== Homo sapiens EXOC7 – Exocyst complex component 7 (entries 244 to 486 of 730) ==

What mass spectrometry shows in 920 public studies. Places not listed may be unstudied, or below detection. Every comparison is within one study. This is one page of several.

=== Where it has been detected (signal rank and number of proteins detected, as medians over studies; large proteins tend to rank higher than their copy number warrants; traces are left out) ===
- lymphoma cell lines: #2600 of 9100 (1 study)
- SCC13 cells: #1800 of 4400 (1 study)
- iPSC-derived myoblasts: #2100 of 5700 (1 study)
- iPSC-derived endothelial cells: #2300 of 6700 (1 study)
- PC-3 cells: #2000 of 5200 (9 studies, middle half 1800 to 2000)
- SET-2 cells: #2100 of 5900 (1 study)
- AGS cells: #2000 of 5300 (3 studies, 1900 to 2400)
- astrocytes: #1900 of 4800 (2 studies, 1900 to 2000)
- left atrium: #2000 of 5300 (1 study)
- gingival fibroblasts (Homo sapiens with Human alphaherpesvirus 1): #2000 of 5200 (1 study)
- H9 embryonic stem cells: #1900 of 4600 (1 study)
- coronary artery endothelial cells: #1900 of 4700 (3 studies, 1400 to 2300)
- epidermis: #1400 of 2600 (1 study)
- OCI-Ly1 cells: #2500 of 7900 (1 study)
- perirhinal cortex: #2000 of 4900 (1 study)
- SUM159PT cells: #2100 of 5600 (5 studies, 900 to 3400)
- MCF-7 cells: #2300 of 6500 (18 studies, middle half 1600 to 2600)
- cultured cancer cells: #2600 of 8300 (1 study)
- myoblasts: #1600 of 3400 (1 study)
- EA.hy926 cells: #2500 of 7900 (2 studies, 2400 to 2700)
- CHME3 cells: #1700 of 3800 (1 study)
- kidney cortex: #2200 of 6200 (1 study)
- UM-UC-3 cells: #2000 of 5200 (1 study)
- NCI-H660 cells: #2800 of 9500 (1 study)
- pluripotent stem cell-derived neurons: #1800 of 4100 (1 study)
- tumor pericytes: #2100 of 5600 (1 study)
- bone marrow mesenchymal stromal cells: #2000 of 4800 (2 studies, 1900 to 2100)
- astrocytes (Homo sapiens with Human immunodeficiency virus 1 with Severe acute respiratory syndrome coronavirus 2): #2100 of 5600 (1 study)
- U-87 MG cells: #2500 of 7900 (2 studies, 2300 to 2800)
- CD4+CCR6+ T cells: #2000 of 5000 (1 study)
- Huh7 cells (Homo sapiens with SARS coronavirus): #2300 of 6500 (1 study)
- blood neutrophils: #1900 of 4200 (4 studies, 1400 to 2100)
- MV4-11 cells: #2400 of 7000 (4 studies, 2300 to 3200)
- subcutaneous adipose tissue: #2000 of 4800 (2 studies, 1500 to 2500)
- granulosa cells: #2100 of 5200 (2 studies)
- intestinal organoid monolayers (Homo sapiens with microbial community): #2300 of 6300 (1 study)
- iPSC-derived midbrain dopaminergic neurons: #2400 of 6800 (2 studies, 2000 to 2800)
- U-937 cells: #2300 of 6400 (3 studies, 2100 to 2800)
- PSN1 cells: #2800 of 8900 (1 study)
- Huh7 cells (Homo sapiens with Severe acute respiratory syndrome coronavirus 2): #2200 of 5900 (2 studies, 2000 to 2500)
- thoracic aorta: #2400 of 6800 (1 study)
- SU.86.86 cells: #2600 of 7900 (1 study)
- Kasumi-1 cells: #2000 of 4500 (3 studies, 1700 to 2700)
- OV81.2 cells: #2500 of 7200 (1 study)
- Ramos cells: #2400 of 6700 (2 studies, 1400 to 3500)
- stem cell-derived cardiomyocyte aggregates: #1900 of 4000 (1 study)
- peripheral blood mononuclear cells: #2300 of 6100 (4 studies, 2000 to 3000)
- pancreatic islets: #2300 of 5800 (2 studies, 2000 to 2500)
- ME-1 cells: #2200 of 5800 (1 study)
- adipocytes: #1800 of 3700 (2 studies, 1700 to 1900)
- Mono-Mac-6 cells: #2300 of 6000 (1 study)
- U1 cells (Homo sapiens with Human immunodeficiency virus 1): #2400 of 6400 (1 study)
- induced hepatocytes: #2300 of 5900 (1 study)
- dermal fibroblasts: #2300 of 5700 (8 studies, middle half 1900 to 2500)
- Jurkat cells: #2400 of 6700 (12 studies, middle half 2100 to 2800)
- enteroids: #2400 of 6300 (1 study)
- A549 cells (Homo sapiens with Human adenovirus C serotype 5): #2200 of 5600 (1 study)
- monocyte-derived macrophages: #2300 of 5700 (5 studies, 1500 to 2800)
- PNT1A cells: #2200 of 5300 (1 study)
- ileum: #1800 of 3500 (1 study)
- tear fluid: #1700 of 3200 (2 studies)
- Calu-3 cells (Homo sapiens with Severe acute respiratory syndrome coronavirus 2): #2600 of 7400 (4 studies, 1300 to 3300)
- testis: #2300 of 5700 (1 study)
- H441 cells: #2600 of 7700 (2 studies, 2300 to 3000)
- DAOY cells: #2300 of 5900 (2 studies, 1900 to 2700)
- A549 cells (Homo sapiens with Severe acute respiratory syndrome coronavirus 2): #1900 of 4100 (4 studies, 1300 to 2800)
- MM6 cells: #2300 of 5900 (1 study)
- iPSC-derived astrocytes: #2500 of 6800 (4 studies, 2000 to 2600)
- SK-MEL-2 cells: #2400 of 6600 (1 study)
- liver spheroids: #2300 of 5900 (1 study)
- proximal tubular epithelial cells: #2400 of 6400 (1 study)
- SW620 cells: #2500 of 6800 (3 studies, 2000 to 3600)
- paraganglioma: #1800 of 3500 (1 study)
- LPS141 cells: #2500 of 6600 (1 study)
- heart left ventricle: #2500 of 6800 (2 studies, 2000 to 3000)
- UT-7 cells: #2300 of 5900 (1 study)
- Flp-In 293 cells: #2700 of 7700 (1 study)
- DU145 cells: #2400 of 6200 (2 studies, 2000 to 2900)
- microglia: #2600 of 7200 (1 study)
- myotubes: #1800 of 3500 (2 studies, 1000 to 2600)
- MelJuSo cells: #2500 of 6700 (1 study)
- adrenal gland: #2600 of 6900 (2 studies, 2300 to 2900)
- SNU-387 cells: #2500 of 6300 (2 studies, 2200 to 2700)
- VCaP cells: #2400 of 6300 (2 studies, 2300 to 2600)
- 92-1 cells: #1700 of 2900 (1 study)
- HK-2 cells (Homo sapiens with Severe acute respiratory syndrome coronavirus 2): #2000 of 4300 (1 study)
- RPE1 cells: #2200 of 5100 (2 studies, 1800 to 2700)
- cholangiocytes: #2700 of 7500 (1 study)
- U251 cells: #2300 of 5400 (3 studies, 1500 to 2400)
- A1847 cells: #2100 of 4400 (1 study)
- HFF-1 cells (Homo sapiens with Monkeypox virus): #1700 of 3000 (1 study)
- kidney tubulointerstitium: #2600 of 6800 (1 study)
- HAP1 cells: #2600 of 7100 (11 studies, middle half 2400 to 3100)
- colon organoids: #2300 of 5400 (2 studies, 1500 to 3100)
- HPAC cells: #2400 of 6100 (1 study)
- neutrophils: #1700 of 3000 (4 studies, 600 to 2300)
- RERF-LC-KJ cells: #1800 of 3300 (1 study)
- WM239A cells: #2600 of 7200 (1 study)
- KMS-34 cells: #2100 of 4700 (1 study)
- esophagus: #2400 of 5900 (2 studies, 1900 to 2900)
- HEK293 cells: #2600 of 6900 (35 studies, middle half 1900 to 3100)
- myoblasts (Homo sapiens with Zika virus): #1800 of 3300 (1 study)
- SK-N-BE(2) cells: #2500 of 6600 (2 studies, 2500 to 2600)
- OCI-AML5 cells: #2400 of 5900 (1 study)
- pancreas: #2500 of 6200 (3 studies, 2100 to 3000)
- glioblastoma stem cells: #1800 of 3400 (1 study)
- low-density neutrophils: #1800 of 3200 (1 study)
- colorectal cancer organoids: #2500 of 6300 (2 studies, 2000 to 3000)
- metastatic pancreatic ductal adenocarcinoma tumor: #2600 of 7000 (1 study)
- craniopharyngioma: #2300 of 5300 (1 study)
- CA1 region of hippocampus: #2300 of 5300 (1 study)
- blood: #1900 of 3400 (1 study)
- iPSC-derived cortical neurons: #2400 of 5500 (2 studies, 920 to 3800)
- brown adipocytes: #1800 of 3100 (1 study)
- neural progenitor cells: #2700 of 7300 (3 studies, 2100 to 3600)
- SW480 cells: #2600 of 6700 (8 studies, middle half 2200 to 2900)
- BJ fibroblasts: #1600 of 2500 (1 study)
- kidney tubules: #2300 of 5000 (1 study)
- UPMM3 cells: #1800 of 3200 (1 study)
- SD-1 cells: #2400 of 5700 (1 study)
- KGN cells: #2100 of 4100 (3 studies, 1500 to 2600)
- Merkel cell carcinoma xenograft tumor (Homo sapiens with Mus musculus): #3300 of 11000 (1 study)
- HMC3 cells: #2900 of 8100 (2 studies, 2200 to 3600)
- thyroid gland: #2100 of 4100 (2 studies, 1900 to 2300)
- HT-1080 cells: #2900 of 8200 (3 studies, 2300 to 3000)
- NB4 cells: #2300 of 4900 (2 studies, 2200 to 2300)
- UPMD2 cells: #1800 of 3200 (1 study)
- entorhinal cortex: #2300 of 4800 (1 study)
- HUVEC-CS cells: #2500 of 5900 (1 study)
- SK-OV-3 cells: #2300 of 4800 (3 studies, 2000 to 2300)
- ML-2 cells: #2500 of 5800 (1 study)
- Caco-2 cells: #2400 of 5200 (5 studies, 1500 to 2900)
- HEK293T cells: #2500 of 5800 (33 studies, middle half 1900 to 2800)
- AML cells: #2500 of 5800 (4 studies, 1100 to 3300)
- HCT116 cells: #2600 of 6300 (21 studies, middle half 1900 to 3100)
- N/TERT keratinocytes: #2200 of 4700 (1 study)
- BT40 cells: #2200 of 4600 (1 study)
- leukemic stem/progenitor cells: #2900 of 7800 (1 study)
- left ventricle: #2500 of 5600 (4 studies, 2100 to 3400)
- EOL-1 cells: #2500 of 5900 (1 study)
- skin: #2300 of 4700 (5 studies, 2000 to 2700)
- HEL92.1.7 cells: #2500 of 5800 (1 study)
- breast cell lines: #1600 of 2300 (1 study)
- cardiac fibroblasts: #1900 of 3200 (2 studies, 1700 to 2100)
- HLE-B3 cells: #2300 of 4600 (1 study)
- ovarian tumor: #2800 of 7300 (3 studies, 2800 to 3100)
- mobilized peripheral blood CD34+ cells: #3000 of 8300 (1 study)
- HCC1937 cells: #2100 of 4100 (1 study)
- 22Rv1 cells: #2500 of 5600 (6 studies, 1100 to 3300)
- PL-21 cells: #2500 of 5700 (1 study)
- NCI-H292 cells: #2600 of 6000 (1 study)
- placental villi (Homo sapiens with Zika virus): #1900 of 3200 (1 study)
- PLB-985 cells: #2600 of 5900 (1 study)
- MOLM-13 cells: #2600 of 5800 (3 studies, 2400 to 3900)
- kidney: #2500 of 5400 (2 studies, 2200 to 2800)
- iPS cells: #2900 of 7100 (2 studies, 2200 to 3500)
- breast: #2700 of 6600 (2 studies, 2700 to 2800)
- bladder cancer cell lines: #2400 of 4900 (1 study)
- pancreatic cancer cells: #2700 of 6300 (3 studies, 1700 to 2800)
- skeletal muscle myotubes: #2000 of 3400 (2 studies, 1500 to 2400)
- colon mucosa: #2400 of 4900 (1 study)
- SW1463 cells: #3100 of 8600 (1 study)
- iPSC-derived macrophages: #2500 of 5300 (3 studies, 2100 to 2700)
- motor cortex: #1900 of 3000 (1 study)
- A375 cells: #2700 of 6000 (12 studies, middle half 2200 to 3300)
- AC16 cells (Homo sapiens with Severe acute respiratory syndrome coronavirus 2): #2300 of 4400 (1 study)
- DLD-1 cells: #2800 of 6600 (5 studies, 1600 to 3200)
- pancreatic tumor epithelium: #1900 of 3200 (1 study)
- femoral artery: #2100 of 3600 (1 study)
- KM12L4a cells: #2600 of 5600 (1 study)
- SK-N-BE(2) cells (Homo sapiens with Human alphaherpesvirus 3): #2600 of 5600 (1 study)
- H460 cells: #2800 of 6500 (1 study)
- Caco-2 cells (Homo sapiens with Severe acute respiratory syndrome coronavirus 2): #2500 of 5100 (4 studies, 1700 to 3000)
- placental villi: #2000 of 3200 (1 study)
- cardiac microtissue: #2000 of 3300 (1 study)
- cardiac organoids: #2500 of 5200 (2 studies, 2200 to 2900)
- nasal epithelium ALI culture (Homo sapiens with Severe acute respiratory syndrome coronavirus 2): #2300 of 4300 (1 study)
- gastric cancer cell lines: #3000 of 7500 (1 study)
- cartilage chondrocytes: #1900 of 3100 (1 study)
- T-REx-293 cells: #2900 of 7100 (2 studies, 1900 to 4000)
- nasal epithelium ALI culture: #2300 of 4300 (1 study)
- exocrine pancreas parenchyma: #2700 of 5900 (1 study)
- cerebellum: #2100 of 3700 (3 studies, 1800 to 2600)
- HT-29 cells: #3200 of 8300 (4 studies, 2600 to 3600)
- UPMM2 cells: #1900 of 3000 (1 study)
- H4 cells: #2500 of 5100 (1 study)
- platelets: #2100 of 3500 (4 studies, 1400 to 2300)
- frontal cortex: #2100 of 3700 (3 studies, 1900 to 2500)
- SKM-1 cells: #2700 of 6000 (1 study)
- Calu-3 cells: #3100 of 7400 (2 studies, 2900 to 3200)
- ACH-3P cells: #1800 of 2600 (1 study)
- RS4;11 cells: #2700 of 5800 (1 study)
- keratinocytes: #2200 of 4000 (5 studies, 1800 to 2400)
- patient-derived tumoroids: #2900 of 6600 (1 study)
- H1792 cells: #1900 of 2900 (1 study)
- neuroepithelial stem cells: #2000 of 3200 (1 study)
- memory T cells: #2700 of 5500 (1 study)
- NIH:OVCAR-3 cells: #2500 of 4900 (1 study)
- CaOV3 cells: #2600 of 5000 (1 study)
- THP-1 cells: #2800 of 6100 (10 studies, middle half 2600 to 3200)
- urothelial tumor cells: #2200 of 3700 (1 study)
- meibomian gland carcinoma cells: #2200 of 3800 (1 study)
- carotid atherosclerotic plaque: #2400 of 4400 (1 study)
- MCF10A cells: #3100 of 7200 (5 studies, 1200 to 3500)
- lung microvascular endothelial cells: #2500 of 4600 (1 study)
- dentate gyrus: #2600 of 4900 (1 study)
- AC16 cells: #3000 of 6500 (2 studies, 2400 to 3500)
- SIG-M5 cells: #2800 of 5800 (1 study)
- OVCAR-3 cells: #3400 of 8700 (2 studies, 3000 to 3800)
- A2780 cells: #3100 of 7300 (3 studies, 3100 to 3200)
- jejunal enteroids: #3000 of 6700 (1 study)
- prostate cancer cells: #3400 of 8400 (2 studies, 2800 to 3900)
- OE19 cells: #2100 of 3200 (1 study)
- exocrine pancreas: #2800 of 5800 (2 studies, 2700 to 3000)
- soleus muscle: #2800 of 5800 (1 study)
- fibroblasts (Homo sapiens with Human betaherpesvirus 5): #3100 of 6900 (1 study)
- breast tumor: #2800 of 5800 (2 studies, 2600 to 3100)
- SW48 cells: #2200 of 3400 (1 study)
- IGROV1 cells: #2700 of 5200 (1 study)
- WPMY-1 cells: #2100 of 3100 (1 study)
- MAST109 cells: #3500 of 8700 (1 study)
- EGI-1 cells: #2900 of 5800 (1 study)
- olfactory neuroepithelial cells: #2000 of 2900 (1 study)
- OCI-AML3 cells: #2700 of 5100 (2 studies, 2600 to 2800)
- K562 cells: #3000 of 6500 (18 studies, middle half 2300 to 3700)
- olfactory bulb: #2100 of 3000 (2 studies, 1800 to 2300)
- brainstem: #2400 of 4000 (1 study)
- colon: #2600 of 4800 (3 studies, 2300 to 2900)
- naive T cells: #2800 of 5400 (1 study)
- MD55A3 cells: #3300 of 7700 (1 study)
- T cells: #2700 of 5100 (3 studies, 2300 to 2900)
- HBEC3-KT cells: #2600 of 4600 (1 study)
- OCI-AML2 cells: #2800 of 5200 (2 studies, 2700 to 2800)
- Panc-1 cells: #3100 of 6600 (5 studies, 2100 to 3500)
- HepAD38 cells: #2500 of 4400 (1 study)
- honeycomb cyst airway: #2300 of 3500 (1 study)
- mature monocyte-derived dendritic cells (Homo sapiens with human herpesvirus 1): #2400 of 3800 (1 study)
- pheochromocytoma cells: #2300 of 3600 (1 study)
- T2 cells: #2600 of 4700 (1 study)
- SK-N-SH cells (Homo sapiens with Severe acute respiratory syndrome coronavirus 2): #2600 of 4600 (1 study)
- skin tumor: #3100 of 6500 (1 study)
- pancreatic stroma: #2800 of 5300 (1 study)
- OMM2.5 cells: #2300 of 3400 (1 study)